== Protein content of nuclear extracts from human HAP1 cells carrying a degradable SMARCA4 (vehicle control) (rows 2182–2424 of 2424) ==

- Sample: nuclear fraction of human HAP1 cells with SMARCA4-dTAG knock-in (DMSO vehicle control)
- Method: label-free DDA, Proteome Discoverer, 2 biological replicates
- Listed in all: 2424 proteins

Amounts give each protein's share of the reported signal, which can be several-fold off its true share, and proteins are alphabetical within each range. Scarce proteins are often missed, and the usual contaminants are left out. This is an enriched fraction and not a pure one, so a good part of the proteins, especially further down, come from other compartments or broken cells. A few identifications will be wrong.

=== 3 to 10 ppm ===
- ABCB10 [Q9NRK6]
- ACTBL2 [Q562R1]
- ALDOC [P09972]
- AP1B1 [Q10567]
- ARHGAP19 [Q14CB8]
- ARHGAP21 [Q5T5U3]
- ASF1A [Q9Y294]
- ATP2C1 [P98194]
- ATP6V0A1 [Q93050]
- ATXN2 [Q99700]
- AUP1 [Q9Y679]
- AURKA [O14965]
- BAG4 [O95429]
- BAP1 [Q92560]
- CACTIN [Q8WUQ7]
- CCNT2 [O60583]
- CDC26 [Q8NHZ8]
- CDC7 [O00311]
- CDK18 [Q07002]
- CENPU [Q71F23]
- CEP170B [Q9Y4F5]
- CFB [P00751]
- CHD1L [Q86WJ1]
- CHD6 [Q8TD26]
- CHMP4B [Q9H444]
- CHTF18 [Q8WVB6]
- CISD2 [Q8N5K1]
- CLK3 [P49761]
- CMTR1 [Q8N1G2]
- COL18A1 [P39060]
- CPT1A [P50416]
- CUL3 [Q13618]
- CUL4A [Q13619]
- CXADR [P78310]
- CYFIP2 [Q96F07]
- DEFA1 [P59665]
- DHRS2 [Q13268]
- DNAJA2 [O60884]
- DNAJB11 [Q9UBS4]
- DSCC1 [Q9BVC3]
- DYRK1A [Q13627]
- EFNB1 [P98172]
- ELL [P55199]
- EPS15L1 [Q9UBC2]
- ERC1 [Q8IUD2]
- FAM50A [Q14320]
- FAM76A [Q8TAV0]
- FARP1 [Q9Y4F1]
- FGD4 [Q96M96]
- FLYWCH1 [Q4VC44]
- GIGYF2 [Q6Y7W6]
- GLIPR2 [Q9H4G4]
- GMPS [P49915]
- GNB4 [Q9HAV0]
- GPATCH8 [Q9UKJ3]
- GSN [P06396]
- HDAC3 [O15379]
- HDGF [P51858]
- HLA-C [P10321]
- HSP90AB2P [Q58FF8]
- ING4 [Q9UNL4]
- IQGAP2 [Q13576]
- IRF2BP2 [Q7Z5L9]
- ITPKA [P23677]
- KCTD18 [Q6PI47]
- KDM2B [Q8NHM5]
- KGD4 [P82909]
- KIF18A [Q8NI77]
- KIF20A [O95235]
- KMT2C [Q8NEZ4]
- LAMTOR3 [Q9UHA4]
- LIMD2 [Q9BT23]
- LIN28B [Q6ZN17]
- LIN7A [O14910]
- LZTS2 [Q9BRK4]
- MAGI1 [Q96QZ7]
- MAPRE3 [Q9UPY8]
- MBD1 [Q9UIS9]
- METTL15 [A6NJ78]
- MRPL19 [P49406]
- MRPL27 [Q9P0M9]
- MRPL38 [Q96DV4]
- MRPL43 [Q8N983]
- MSL3 [Q8N5Y2]
- MYO5C [Q9NQX4]
- NCAPD3 [P42695]
- NDUFAF4 [Q9P032]
- NDUFB7 [P17568]
- NDUFB8 [O95169]
- NFIA [Q12857]
- PAGR1 [Q9BTK6]
- PALS1 [Q8N3R9]
- PARD3 [Q8TEW0]
- PBX2 [P40425]
- PBX3 [P40426]
- PEAK1 [Q9H792]
- PHGDH [O43175]
- PHRF1 [Q9P1Y6]
- PIK3C2A [O00443]
- PKP4 [Q99569]
- PODXL [O00592]
- POLR3A [O14802]
- POU3F2 [P20265]
- PPP2CB [P62714]
- PREB [Q9HCU5]
- PRKAR2B [P31323]
- PRPF40B [Q6NWY9]
- PSD3 [Q9NYI0]
- PSMB1 [P20618]
- PSMC3 [P17980]
- PSMC6 [P62333]
- PSMD13 [Q9UNM6]
- PTMS [P20962]
- PTP4A1 [Q93096]
- PTP4A2 [Q12974]
- RAB11FIP1 [Q6WKZ4]
- RAB11FIP5 [Q9BXF6]
- RAB8B [Q92930]
- RAP1A [P62834]
- RBM24 [Q9BX46]
- RCC1L [Q96I51]
- RDX [P35241]
- RFX5 [P48382]
- RPP25 [Q9BUL9]
- RREB1 [Q92766]
- RSF1 [Q96T23]
- SCAI [Q8N9R8]
- SFXN4 [Q6P4A7]
- SH3PXD2B [A1X283]
- SMAD2 [Q15796]
- SMARCD3 [Q6STE5]
- SMTN [P53814]
- SNTB2 [Q13425]
- SP110 [Q9HB58]
- SRC [P12931]
- SRP54 [P61011]
- STEEP1 [Q9H5V9]
- SUN2 [Q9UH99]
- TACC1 [O75410]
- TAF8 [Q7Z7C8]
- TCEA2 [Q15560]
- TDRKH [Q9Y2W6]
- TFDP1 [Q14186]
- TIGD1 [Q96MW7]
- TINF2 [Q9BSI4]
- TMOD2 [Q9NZR1]
- TMX2 [Q9Y320]
- TP53BP2 [Q13625]
- TRIM22 [Q8IYM9]
- TRIM26 [Q12899]
- TRIM33 [Q9UPN9]
- TRIM6 [Q9C030]
- TUBB3 [Q13509]
- TWF1 [Q12792]
- TWNK [Q96RR1]
- TXLNG [Q9NUQ3]
- UBE2M [P61081]
- UFL1 [O94874]
- UHRF2 [Q96PU4]
- UQCRB [P14927]
- WDR25 [Q64LD2]
- WRN [Q14191]
- XPO7 [Q9UIA9]
- YTHDF3 [Q7Z739]
- ZBTB24 [O43167]
- ZC3H8 [Q8N5P1]
- ZEB1 [P37275]
- ZFP2 [Q6ZN57]
- ZMAT2 [Q96NC0]
- ZNF219 [Q9P2Y4]
- ZNF281 [Q9Y2X9]
- ZNF362 [Q5T0B9]
- ZNF66 [Q6ZN08]

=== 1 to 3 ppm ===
- AP1G1 [O43747]
- AP1M2 [Q9Y6Q5]
- ARF4 [P18085]
- BRPF1 [P55201]
- CA1 [P00915]
- CAMKV [Q8NCB2]
- CDC42BPB [Q9Y5S2]
- CECR2 [Q9BXF3]
- COTL1 [Q14019]
- CTNNA2 [P26232]
- CUL2 [Q13617]
- CYFIP1 [Q7L576]
- DAPK1 [P53355]
- DDX28 [Q9NUL7]
- DEPDC1 [Q5TB30]
- DNAJC13 [O75165]
- DPYSL4 [O14531]
- EBF2 [Q9HAK2]
- ELAVL2 [Q12926]
- ESCO2 [Q56NI9]
- FDFT1 [P37268]
- HASPIN [Q8TF76]
- HIP1R [O75146]
- HPSE [Q9Y251]
- ITPR3 [Q14573]
- JPT2 [Q9H910]
- KIF16B [Q96L93]
- MARK1 [Q9P0L2]
- MCM10 [Q7L590]
- MDH1 [P40925]
- MED13L [Q71F56]
- MICAL3 [Q7RTP6]
- MMGT1 [Q8N4V1]
- MSI2 [Q96DH6]
- MTBP [Q96DY7]
- MYL6B [P14649]
- MYO5A [Q9Y4I1]
- NCOR1 [O75376]
- NFIX [Q14938]
- NOA1 [Q8NC60]
- PIN1 [Q13526]
- PPP1R12C [Q9BZL4]
- PRKRA [O75569]
- PSMD6 [Q15008]
- PSMD7 [P51665]
- PTCD1 [O75127]
- RAB10 [P61026]
- RALB [P11234]
- RBM4B [Q9BQ04]
- SALL2 [Q9Y467]
- SFN [P31947]
- SLC4A1AP [Q9BWU0]
- SNTB1 [Q13884]
- SOX21 [Q9Y651]
- SPAST [Q9UBP0]
- SSBP3 [Q9BWW4]
- STAU2 [Q9NUL3]
- STRN3 [Q13033]
- TMEM30A [Q9NV96]
- TMEM9 [Q9P0T7]
- UTF1 [Q5T230]
- WDR24 [Q96S15]
- ZBTB21 [Q9ULJ3]
- ZMYM1 [Q5SVZ6]
- ZNF536 [O15090]

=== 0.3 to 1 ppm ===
- EFHD1 [Q9BUP0]
- NKTR [P30414]
- PCBP3 [P57721]
- ZNF629 [Q9UEG4]

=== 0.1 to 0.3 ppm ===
- H1-4 [P10412]